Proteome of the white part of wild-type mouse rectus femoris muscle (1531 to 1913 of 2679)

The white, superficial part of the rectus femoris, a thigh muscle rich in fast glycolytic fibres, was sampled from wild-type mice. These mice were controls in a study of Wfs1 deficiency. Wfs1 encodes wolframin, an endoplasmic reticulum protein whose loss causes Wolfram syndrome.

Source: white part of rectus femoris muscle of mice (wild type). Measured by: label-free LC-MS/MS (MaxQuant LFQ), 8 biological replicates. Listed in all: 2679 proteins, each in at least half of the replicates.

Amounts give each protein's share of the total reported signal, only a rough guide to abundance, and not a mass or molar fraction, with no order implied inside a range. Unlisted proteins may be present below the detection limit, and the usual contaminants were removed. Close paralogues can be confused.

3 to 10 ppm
1-acylglycerol-3-phosphate O-acyltransferase ABHD5 (Abhd5) [Q9DBL9]; Malonate--CoA ligase ACSF3, mitochondrial (Acsf3) [Q3URE1]; Actin-like protein 6A (Actl6a) [Q9Z2N8]; Alpha-actinin-1 (Actn1) [Q7TPR4]; Actin-related protein 3 (Actr3) [Q99JY9]; Hydroxyacid-oxoacid transhydrogenase, mitochondrial (Adhfe1) [Q8R0N6]; Inactive ADP-ribosyltransferase ARH2 (Adprhl1) [Q8BGK2]; Adenylosuccinate synthetase isozyme 2 (Adss2) [P46664]; AFG1-like ATPase (Afg1l) [Q3V384]; Protein argonaute-2 (Ago2) [Q8CJG0].
AH receptor-interacting protein (Aip) [O08915]; Adenylate kinase 4, mitochondrial (Ak4) [Q9WUR9]; 1,5-anhydro-D-fructose reductase (Akr1e2) [Q9DCT1]; RAC-alpha serine/threonine-protein kinase (Akt1) [P31750]; Alpha-ketoglutarate-dependent dioxygenase alkB homolog 3 (Alkbh3) [Q8K1E6]; Protein AMBP (Ambp) [Q07456]; Alpha-amylase 1 (Amy1) [P00687]; Ankyrin-3 (Ank3) [G5E8K5]; AP-1 complex subunit gamma-1 (Ap1g1) [P22892]; AP-2 complex subunit mu (Ap2m1) [P84091].
Serum amyloid P-component (Apcs) [P12246]; Apolipoprotein C-I (Apoc1) [P34928]; ADP-ribosylation factor 4 (Arf4) [P61750]; Rho GTPase-activating protein 1 (Arhgap1) [Q5FWK3]; E3 ubiquitin-protein ligase ARIH2 (Arih2) [Q9Z1K6]; ADP-ribosylation factor-like protein 1 (Arl1) [P61211]; Armadillo repeat-containing protein 1 (Armc1) [Q9D7A8]; Armadillo repeat-containing protein 6 (Armc6) [Q8BNU0]; Actin-related protein 2/3 complex subunit 1A (Arpc1a) [Q9R0Q6]; GPI-linked NAD(P)(+)--arginine ADP-ribosyltransferase 1 (Art1) [Q60935].
Acid ceramidase (Asah1) [Q9WV54]; Outer mitochondrial transmembrane helix translocase (Atad1) [Q9D5T0]; V-type proton ATPase subunit C 1 (Atp6v1c1) [Q9Z1G3]; BAG family molecular chaperone regulator 2 (Bag2) [Q91YN9]; Basal cell adhesion molecule (Bcam) [Q9R069]; Branched-chain alpha-ketoacid dehydrogenase kinase (Bckdk) [O55028]; Vesicle transport protein SEC20 (Bnip1) [Q6QD59]; Golgi-resident adenosine 3',5'-bisphosphate 3'-phosphatase (Bpnt2) [Q80V26]; BRO1 domain-containing protein BROX (Brox) [Q8K2Q7]; Complement component C8 beta chain (C8b) [Q8BH35].
Voltage-dependent calcium channel gamma-1 subunit (Cacng1) [O70578]; Calcyclin-binding protein (Cacybp) [Q9CXW3]; Caveolin-2 (Cav2) [Q9WVC3]; Caveolin-3 (Cav3) [P51637]; Caveolae-associated protein 3 (Cavin3) [Q91VJ2]; Chromobox protein homolog 3 (Cbx3) [P23198]; Coiled-coil domain-containing protein 25 (Ccdc25) [Q78PG9]; Coiled-coil domain-containing protein 43 (Ccdc43) [Q9CR29]; Coiled-coil domain-containing protein 91 (Ccdc91) [Q9D8L5]; Hematopoietic progenitor cell antigen CD34 (Cd34) [Q64314].
CD81 antigen (Cd81) [P35762]; Protein CDV3 (Cdv3) [Q4VAA2]; Ceramide transfer protein (Cert1) [Q9EQG9]; Complement factor B (Cfb) [P04186]; Putative glutathione-specific gamma-glutamylcyclotransferase 2 (Chac2) [Q9CQG1]; Coiled-coil-helix-coiled-coil-helix domain containing 10 (Chchd10) [Q7TNL9]; Calcineurin B homologous protein 1 (Chp1) [P61022]; Anamorsin (Ciapin1) [Q8WTY4]; CDGSH iron-sulfur domain-containing protein 2 (Cisd2) [Q9CQB5]; Tetranectin (Clec3b) [P43025].
Chloride intracellular channel protein 5 (Clic5) [Q8BXK9]; Collagen alpha-1(XV) chain (Col15a1) [O35206]; Coatomer subunit beta' (Copb2) [O55029]; Coatomer subunit gamma-1 (Copg1) [Q9QZE5]; COP9 signalosome complex subunit 9 (Cops9) [Q3U898]; Coatomer subunit zeta-1 (Copz1) [P61924]; 2-methoxy-6-polyprenyl-1,4-benzoquinol methylase, mitochondrial (Coq5) [Q9CXI0]; Coactosin-like protein (Cotl1) [Q9CQI6]; Cytochrome c oxidase subunit 7B, mitochondrial (Cox7b) [P56393]; Cytochrome c oxidase subunit 7C, mitochondrial (Cox7c) [P17665].
Carboxypeptidase N subunit 2 (Cpn2) [Q9DBB9]; Death domain-containing protein CRADD (Cradd) [O88843]; Sterol 26-hydroxylase, mitochondrial (Cyp27a1) [Q9DBG1]; Cytochrome P450, family 4, subfamily f, polypeptide 39 (Cyp4f39) [Q8BGU0]; DDB1- and CUL4-associated factor 6 (Dcaf6) [Q9DC22]; ATP-dependent RNA helicase DDX1 (Ddx1) [Q91VR5]; DEP domain-containing mTOR-interacting protein (Deptor) [Q570Y9]; Dehydrogenase/reductase SDR family member 1 (Dhrs1) [Q99L04]; Dehydrogenase/reductase SDR family member 11 (Dhrs11) [Q3U0B3]; ATP-dependent RNA helicase A (Dhx9) [O70133].
DnaJ homolog subfamily A member 2 (Dnaja2) [Q9QYJ0]; DnaJ homolog subfamily B member 4 (Dnajb4) [Q9D832]; Dynamin-2 (Dnm2) [P39054]; Deoxyhypusine hydroxylase (Dohh) [Q99LN9]; Dipeptidyl peptidase 2 (Dpp7) [Q9ET22]; Developmentally-regulated GTP-binding protein 2 (Drg2) [Q9QXB9]; Dual specificity phosphatase 28 (Dusp28) [Q8BTR5]; Early endosome antigen 1 (Eea1) [Q8BL66]; Endonuclease/exonuclease/phosphatase family domain-containing protein 1 (Eepd1) [Q3TGW2]; EF-hand domain-containing protein D2 (Efhd2) [Q9D8Y0].
Epidermal growth factor receptor (Egfr) [Q01279]; EH domain-containing protein 4 (Ehd4) [Q9EQP2]; Translation initiation factor eIF2B subunit beta (Eif2b2) [Q99LD9]; Translation initiation factor eIF2B subunit gamma (Eif2b3) [B1AUN3]; Eukaryotic translation initiation factor 2 subunit 2 (Eif2s2) [Q99L45]; Bis(5'-adenosyl)-triphosphatase enpp4 (Enpp4) [Q8BTJ4]; Alpha-endosulfine (Ensa) [P60840]; Ectonucleoside triphosphate diphosphohydrolase 1 (Entpd1) [P55772]; Ectonucleoside triphosphate diphosphohydrolase 2 (Entpd2) [O55026]; Epidermal growth factor receptor substrate 15-like 1 (Eps15l1) [Q60902].
Endoplasmic reticulum resident protein 29 (Erp29) [P57759]; FAS-associated death domain protein (Fadd) [Q61160]; Fumarylacetoacetase (Fah) [P35505]; Protein FAM136A (Fam136a) [Q9CR98]; Protein FAM210A (Fam210a) [Q8BGY7]; Phenylalanine--tRNA ligase alpha subunit (Farsa) [Q8C0C7]; Ubiquitin-like FUBI-ribosomal protein eS30 fusion protein (Fau) [P62862]; F-box only protein 40 (Fbxo40) [P62932]; F-box only protein 6 (Fbxo6) [Q9QZN4]; Fat storage-inducing transmembrane protein 1 (Fitm1) [Q91V79].
Peptidyl-prolyl cis-trans isomerase FKBP2 (Fkbp2) [P45878]; Peptidyl-prolyl cis-trans isomerase FKBP5 (Fkbp5) [Q64378]; Filamin-A (Flna) [Q8BTM8]; Fructosamine-3-kinase (Fn3k) [Q9ER35]; Protein farnesyltransferase subunit beta (Fntb) [Q8K2I1]; Fascin (Fscn1) [Q61553]; Far upstream element-binding protein 1 (Fubp1) [Q91WJ8]; Ras GTPase-activating protein-binding protein 2 (G3bp2) [P97379]; Gbp6 [L7N1X8]; Guanylate-binding protein 7 (Gbp7) [Q91Z40].
Glutaryl-CoA dehydrogenase, mitochondrial (Gcdh) [Q60759]; Glycerophosphodiester phosphodiesterase 1 (Gde1) [Q9JL56]; ADP-ribosylation factor-binding protein GGA1 (Gga1) [Q8R0H9]; GTPase IMAP family member 4 (Gimap4) [Q99JY3]; Guanine nucleotide-binding protein G(I)/G(S)/G(T) subunit beta-1 (Gnb1) [P62874]; Guanine nucleotide-binding protein G(I)/G(S)/G(O) subunit gamma-12 (Gng12) [Q9DAS9]; G-rich sequence factor 1 (Grsf1) [Q8C5Q4]; Glycogen synthase kinase-3 beta (Gsk3b) [Q9WV60]; Glutathione S-transferase theta-2 (Gstt2) [Q61133]; H-2 class I histocompatibility antigen, Q10 alpha chain (H2-Q10) [P01898].
Holocytochrome c-type synthase (Hccs) [P53702]; Vigilin (Hdlbp) [Q8VDJ3]; Heme-binding protein 1 (Hebp1) [Q9R257]; E3 ubiquitin-protein ligase HECTD1 (Hectd1) [Q69ZR2]; Probable E3 ubiquitin-protein ligase HERC4 (Herc4) [Q6PAV2]; Heterogeneous nuclear ribonucleoprotein D-like (Hnrnpdl) [Q9Z130]; Heterogeneous nuclear ribonucleoprotein H2 (Hnrnph2) [P70333]; Heterogeneous nuclear ribonucleoprotein Q (Hnrnpr) [Q8VHM5]; Hypoxanthine-guanine phosphoribosyltransferase (Hprt1) [P00493]; Estradiol 17-beta-dehydrogenase 11 (Hsd17b11) [Q9EQ06].
(3R)-3-hydroxyacyl-CoA dehydrogenase (Hsd17b8) [P50171]; Heat shock-related 70 kDa protein 2 (Hspa2) [P17156]; Huntingtin-interacting protein K (Hypk) [Q9CR41]; Immunoglobulin-binding protein 1 (Igbp1) [Q61249]; Immunoglobulin kappa chain variable 12-41 (Igkv12-41) [P01635]; Ras GTPase-activating-like protein IQGAP1 (Iqgap1) [Q9JKF1]; Immunity-related GTPase family M protein 1 (Irgm1) [Q60766]; Iron-sulfur cluster assembly enzyme ISCU (Iscu) [Q9D7P6]; Integrin alpha-6 (Itga6) [Q61739]; Integrin alpha-7 (Itga7) [Q61738].
Influenza virus NS1A-binding protein homolog (Ivns1abp) [Q920Q8]; Serine beta-lactamase-like protein LACTB, mitochondrial (Lactb) [Q9EP89]; Lysosome-associated membrane glycoprotein 2 (Lamp2) [P17047]; Ragulator complex protein LAMTOR1 (Lamtor1) [Q9CQ22]; Ragulator complex protein LAMTOR2 (Lamtor2) [Q9JHS3]; Ragulator complex protein LAMTOR5 (Lamtor5) [Q9D1L9]; LanC-like protein 2 (Lancl2) [Q9JJK2]; Protein lin-7 homolog C (Lin7c) [O88952]; Vesicular integral-membrane protein VIP36 (Lman2) [Q9DBH5]; Lipoma-preferred partner homolog (Lpp) [Q8BFW7].
Leucine-rich HEV glycoprotein (Lrg1) [Q91XL1]; Leucine-rich single-pass membrane protein 1 (Lsmem1) [Q3UQS2]; Alpha-mannosidase 2x (Man2a2) [Q8BRK9]; Alpha-mannosidase 2C1 (Man2c1) [Q91W89]; Microtubule-associated protein 1 light chain 3 beta (Map1lc3b) [Q9CQV6]; MAP kinase-activated protein kinase 3 (Mapkapk3) [Q3UMW7]; Microtubule-associated protein RP/EB family member 3 (Mapre3) [Q6PER3]; Matrin-3 (Matr3) [Q8K310]; Methylcrotonoyl-CoA carboxylase beta chain, mitochondrial (Mccc2) [Q3ULD5]; Methylmalonyl-CoA epimerase, mitochondrial (Mcee) [Q9D1I5].
Protein-lysine methyltransferase METTL21C (Mettl21c) [Q8BLU2]; Mitochondrial fission factor (Mff) [Q6PCP5]; Glutathione S-transferase 3, mitochondrial (Mgst3) [Q9CPU4]; Mitochondrial intermediate peptidase (Mipep) [A6H611]; MAP kinase-interacting serine/threonine-protein kinase 1 (Mknk1) [O08605]; MOB kinase activator 2 (Mob2) [Q8VI63]; Motile sperm domain-containing protein 1 (Mospd1) [Q8VEL0]; Myelin protein P0 (Mpz) [P27573]; Large ribosomal subunit protein uL15m (Mrpl15) [Q9CPR5]; Large ribosomal subunit protein bL27m (Mrpl27) [Q99N92].
Large ribosomal subunit protein mL40 (Mrpl40) [Q9Z2Q5]; Small ribosomal subunit protein mS27 (Mrps27) [Q8BK72]; Ribosome-recycling factor, mitochondrial (Mrrf) [Q9D6S7]; RNA-binding protein Musashi homolog 2 (Msi2) [Q920Q6]; Growth/differentiation factor 8 (Mstn) [O08689]; Mitochondrial amidoxime reducing component 2 (Mtarc2) [Q922Q1]; Myotubularin (Mtm1) [Q9Z2C5]; NADH-ubiquinone oxidoreductase chain 4 (Mtnd4) [P03911]; Methionine synthase reductase (Mtrr) [Q8C1A3]; Metaxin-1 (Mtx1) [P47802].
Major urinary protein 2 (Mup2) [P11589]; Myosin light chain 6B (Myl6b) [Q8CI43]; Myocilin (Myoc) [O70624]; Myozenin-3 (Myoz3) [Q8R4E4]; N-alpha-acetyltransferase 10 (Naa10) [Q9QY36]; N-alpha-acetyltransferase 50 (Naa50) [Q6PGB6]; NAD kinase 2, mitochondrial (Nadk2) [Q8C5H8]; Alpha-N-acetylgalactosaminidase (Naga) [Q9QWR8]; Gamma-soluble NSF attachment protein (Napg) [Q9CWZ7]; SH2/SH3 adapter protein Nck1 (Nck1) [Q99M51].
Protein NDRG1 (Ndrg1) [Q62433]; NADH dehydrogenase [ubiquinone] 1 alpha subcomplex subunit 1 (Ndufa1) [O35683]; NADH dehydrogenase [ubiquinone] 1 alpha subcomplex subunit 11 (Ndufa11) [Q9D8B4]; NADH dehydrogenase [ubiquinone] 1 beta subcomplex subunit 3 (Ndufb3) [Q9CQZ6]; Serine/threonine-protein kinase Nek7 (Nek7) [Q9ES74]; NHL repeat-containing protein 2 (Nhlrc2) [Q8BZW8]; Nidogen-2 (Nid2) [O88322]; Glycylpeptide N-tetradecanoyltransferase 1 (Nmt1) [O70310]; N-acetylneuraminate lyase (Npl) [Q9DCJ9]; Nuclear receptor-binding protein (Nrbp1) [Q99J45].
Nardilysin (Nrdc) [Q8BHG1]; RNA cytosine C(5)-methyltransferase NSUN2 (Nsun2) [Q1HFZ0]; 5'(3')-deoxyribonucleotidase, cytosolic type (Nt5c) [Q9JM14]; Diphosphoinositol polyphosphate phosphohydrolase 2 (Nudt4/Nudt11/Nudt10) [Q8R2U6]; ADP-ribose pyrophosphatase, mitochondrial (Nudt9) [Q8BVU5]; Nuclear mitotic apparatus protein 1 (Numa1) [E9Q7G0]; Nucleoredoxin (Nxn) [P97346]; Optic atrophy 3 protein homolog (Opa3) [Q505D7]; Deubiquitinase OTUD6B (Otud6b) [Q8K2H2]; Ig kappa chain V-V region MOPC 149 (P01636).
Ig heavy chain V region 914 (P18527); Polyadenylate-binding protein 1 (Pabpc1) [P29341]; Beta-parvin (Parvb) [Q9ES46]; Pericentrin (Pcnt) [P48725]; Phosphatidylcholine transfer protein (Pctp) [P53808]; 28 kDa heat- and acid-stable phosphoprotein (Pdap1) [Q3UHX2]; Phosducin-like protein 3 (Pdcl3) [Q8BVF2]; [Pyruvate dehydrogenase (acetyl-transferring)] kinase isozyme 1, mitochondrial (Pdk1) [Q8BFP9]; Astrocytic phosphoprotein PEA-15 (Pea15) [Q62048]; Peflin (Pef1) [Q8BFY6].
Peroxisomal biogenesis factor 19 (Pex19) [Q8VCI5]; Prefoldin subunit 4 (Pfdn4) [E9Q6U4]; Glucose 1,6-bisphosphate synthase (Pgm2l1) [Q8CAA7]; Phosphatidylinositol-binding clathrin assembly protein (Picalm) [Q7M6Y3]; Phosphatidylinositol 5-phosphate 4-kinase type-2 beta (Pip4k2b) [Q80XI4]; PITH domain-containing protein 1 (Pithd1) [Q8BWR2]; Phospholipase A and acyltransferase 3 (Plaat3) [Q8R3U1]; Putative phospholipase B-like 2 (Plbd2) [Q3TCN2]; 1-phosphatidylinositol 4,5-bisphosphate phosphodiesterase delta-4 (Plcd4) [Q8K3R3]; Plasminogen (Plg) [P20918].
Polymerase delta-interacting protein 2 (Poldip2) [Q91VA6]; Liprin-alpha-3 (Ppfia3) [P60469]; Peptidyl-prolyl cis-trans isomerase B (Ppib) [P24369]; Protein phosphatase 1 regulatory subunit 14B (Ppp1r14b) [Q62084]; Serine/threonine-protein phosphatase 2A 55 kDa regulatory subunit B delta isoform (Ppp2r2d) [Q925E7]; Protein phosphatase 2, regulatory subunit B'', alpha (Ppp2r3a) [G3X9E8]; Serine/threonine-protein phosphatase 2A 56 kDa regulatory subunit (Ppp2r5d) [Q91V89]; Serine/threonine-protein phosphatase 6 catalytic subunit (Ppp6c) [Q9CQR6]; Protein PRRC1 (Prrc1) [Q3UPH1]; Phosphoserine phosphatase (Psph) [Q99LS3].
Polypyrimidine tract-binding protein 1 (Ptbp1) [P17225]; Small ribosomal subunit protein mS39 (Ptcd3) [Q14C51]; Transcriptional regulator protein Pur-beta (Purb) [O35295]; Paxillin (Pxn) [Q8VI36]; Ras-related protein Rab-12 (Rab12) [P35283]; Ras-related protein Rab-3D (Rab3d) [P35276]; Ras-related protein Rab-5A (Rab5a) [Q9CQD1]; Ras-related protein Rap-2c (Rap2c) [Q8BU31]; RNA-binding protein 38 (Rbm38/Rbm24) [Q62176]; E3 ubiquitin-protein ligase RBX1 (Rbx1) [P62878].
Retinol dehydrogenase 14 (Rdh14) [Q9ERI6]; GTP-binding protein Rheb (Rheb) [Q921J2]; Rho-related GTP-binding protein RhoC (Rhoc) [Q62159]; RILP-like protein 1 (Rilpl1) [Q9JJC6]; E3 ubiquitin-protein ligase RNF114 (Rnf114) [Q9ET26]; mRNA cap guanine-N(7) methyltransferase (Rnmt) [Q9D0L8]; Ribulose-phosphate 3-epimerase (Rpe) [Q8VEE0]; Large ribosomal subunit protein uL1 (Rpl10a) [P53026]; Large ribosomal subunit protein uL5 (Rpl11) [Q9CXW4]; Large ribosomal subunit protein uL11 (Rpl12) [P35979].
Large ribosomal subunit protein eL14 (Rpl14) [Q9CR57]; Large ribosomal subunit protein eL21 (Rpl21) [O09167]; Large ribosomal subunit protein eL22 (Rpl22) [P67984]; Large ribosomal subunit protein uL24 (Rpl26) [P61255]; Large ribosomal subunit protein eL30 (Rpl30) [P62889]; Large ribosomal subunit protein eL33 (Rpl35a) [O55142]; Large ribosomal subunit protein uL3-like (Rpl3l) [E9PWZ3]; Large ribosomal subunit protein uL18 (Rpl5) [P47962]; Small ribosomal subunit protein uS19 (Rps15) [P62843]; Small ribosomal subunit protein uS12 (Rps23) [P62267].
Small ribosomal subunit protein eS24 (Rps24) [P62849]; Small ribosomal subunit protein eS25 (Rps25) [P62852]; Small ribosomal subunit protein eS27 (Rps27) [Q6ZWU9]; Small ribosomal subunit protein eS28 (Rps28) [P62858]; Small ribosomal subunit protein uS14 (Rps29) [P62274]; Small ribosomal subunit protein uS4 (Rps9) [Q6ZWN5]; RNA 3'-terminal phosphate cyclase (RtcA) [Q9D7H3]; RWD domain-containing protein 1 (Rwdd1) [Q9CQK7]; SUMO-activating enzyme subunit 1 (Sae1) [Q9R1T2]; Serine/threonine-protein kinase SBK2 (Sbk2) [P0C5K1].
Sec1 family domain-containing protein 1 (Scfd1) [Q8BRF7]; Succinate dehydrogenase assembly factor 2, mitochondrial (Sdhaf2) [Q8C6I2]; Protein transport protein Sec16A (Sec16a) [E9QAT4]; Protein transport protein Sec31A (Sec31a) [Q3UPL0]; Protein transport protein Sec61 subunit beta (Sec61b) [Q9CQS8]; Selenoprotein P (Selenop) [P70274]; Semaphorin-3C (Sema3c) [Q62181]; Sentrin-specific protease 8 (Senp8) [Q9D2Z4]; Selenide, water dikinase 2 (Sephs2) [P97364]; Septin-11 (Septin11) [Q8C1B7].
Serine hydrolase-like protein (Serhl) [Q9EPB5]; Leukocyte elastase inhibitor (Serpinb9) [O08797]; R86 (Serpinb9b) [Q9DAV6]; Heparin cofactor 2 (Serpind1) [P49182]; Plasma protease C1 inhibitor (Serping1) [P97290]; Adapter Sh3bgrl (Sh3bgrl) [Q9JJU8]; SH3 domain-binding glutamic acid-rich-like protein 3 (Sh3bgrl3) [Q91VW3]; SH3 domain-containing kinase-binding protein 1 (Sh3kbp1) [Q8R550]; Serine hydroxymethyltransferase, mitochondrial (Shmt2) [Q9CZN7]; Superkiller complex protein 8 (Skic8) [Q9ERF3].
Sickle tail protein (Skt) [A2AQ25]; Slc35a4 [A0A087WQH8]; Solute carrier family 41 member 3 (Slc41a3) [Q921R8]; Smtn [D3YVS1]; Synaptosomal-associated protein 23 (Snap23) [O09044]; Gamma-synuclein (Sncg) [Q9Z0F7]; Small nuclear ribonucleoprotein-associated protein B (Snrpb/Snrpn) [P27048]; Small nuclear ribonucleoprotein Sm D3 (Snrpd3) [P62320]; Small nuclear ribonucleoprotein G (Snrpg) [P62309]; Sorting nexin-5 (Snx5) [Q9D8U8].
Sorting nexin-6 (Snx6) [Q6P8X1]; Signal recognition particle receptor subunit alpha (Srpra) [Q9DBG7]; Serine/arginine-rich splicing factor 3 (Srsf3) [P84104]; Lupus La protein homolog (Ssb) [P32067]; Single-stranded DNA-binding protein, mitochondrial (Ssbp1) [Q9CYR0]; Translocon-associated protein subunit delta (Ssr4) [Q62186]; Signal transducing adapter molecule 1 (Stam) [P70297]; Syntaxin-12 (Stx12) [Q9ER00]; Sulfotransferase (Sult1a1) [E9QNL5]; Inactive C-alpha-formylglycine-generating enzyme 2 (Sumf2) [Q8BPG6].
Small ubiquitin-related modifier 1 (Sumo1) [P63166]; Supervillin (Svil) [Q8K4L3]; Synapse-associated protein 1 (Syap1) [Q9D5V6]; Transmembrane anterior posterior transformation protein 1 (Tapt1) [Q4VBD2]; Tubulin-folding cofactor B (Tbcb) [Q9D1E6]; Transforming growth factor-beta-induced protein ig-h3 (Tgfbi) [P82198]; Mitochondrial import inner membrane translocase subunit Tim10 (Timm10) [P62073]; Mitochondrial import inner membrane translocase subunit Tim13 (Timm13) [P62075]; Transmembrane protein 11, mitochondrial (Tmem11) [Q8BK08]; Transmembrane protein 43 (Tmem43) [Q9DBS1].
Thymosin beta-4 (Tmsb4x) [P20065]; Thioredoxin-related transmembrane protein 4 (Tmx4) [Q8C0L0]; Tumor necrosis factor alpha-induced protein 8 (Tnfaip8) [Q921Z5]; Transportin-1 (Tnpo1) [Q8BFY9]; Tenascin X (Tnxb) [O35452]; Mitochondrial import receptor subunit TOM34 (Tomm34) [Q9CYG7]; Mitochondrial import receptor subunit TOM70 (Tomm70) [Q9CZW5]; Tropomyosin alpha-4 chain (Tpm4) [Q6IRU2]; Thiopurine S-methyltransferase (Tpmt) [O55060]; Tubulin polymerization-promoting protein (Tppp) [Q7TQD2].
Nucleoprotein TPR (Tpr) [F6ZDS4]; Tumor protein p63-regulated gene 1-like protein (Tprg1l) [Q9DBS2]; Trafficking protein particle complex subunit 3 (Trappc3) [O55013]; Tripartite motif-containing protein 16 (Trim16) [Q99PP9]; CCA tRNA nucleotidyltransferase 1, mitochondrial (Trnt1) [Q8K1J6]; Tumor susceptibility gene 101 protein (Tsg101) [Q61187]; Translin-associated protein X (Tsnax) [Q9QZE7]; Tubulin beta-5 chain (Tubb5) [P99024]; Twinfilin-2 (Twf2) [Q9Z0P5]; Thioredoxin reductase 2, mitochondrial (Txnrd2) [Q9JLT4].
U2 snRNP-associated SURP motif-containing protein (U2surp) [Q6NV83]; UDP-N-acetylhexosamine pyrophosphorylase (Uap1) [Q91YN5]; UDP-N-acetylhexosamine pyrophosphorylase-like protein 1 (Uap1l1) [Q3TW96]; Ubiquitin-associated protein 2-like (Ubap2l) [Q80X50]; Ubiquitin-conjugating enzyme E2 G1 (Ube2g1) [P62254]; Ubiquitin-conjugating enzyme E2 Z (Ube2z) [Q3UE37]; Ubiquitin-like protein 4A (Ubl4a) [P21126]; Ubiquilin-2 (Ubqln2) [Q9QZM0]; Ubiquilin-4 (Ubqln4) [Q99NB8]; UBX domain-containing protein 6 (Ubxn6) [Q99PL6].
Uroporphyrinogen decarboxylase (Urod) [P70697]; Vesicle-associated membrane protein 3 (Vamp3) [P63024]; Vacuole membrane protein 1 (Vmp1) [Q99KU0]; Vacuolar protein-sorting-associated protein 25 (Vps25) [Q9CQ80]; Vacuolar protein sorting-associated protein 29 (Vps29) [Q9QZ88]; Vacuolar protein-sorting-associated protein 36 (Vps36) [Q91XD6]; Vitronectin (Vtn) [P29788]; WW domain-binding protein 2 (Wbp2) [P97765]; Methylosome protein WDR77 (Wdr77) [Q99J09]; Wolframin (Wfs1) [P56695].
Xin actin-binding repeat-containing protein 1 (Xirp1) [O70373]; Y-box-binding protein 2 (Ybx2) [Q9Z2C8]; Zyxin (Zyx) [Q62523].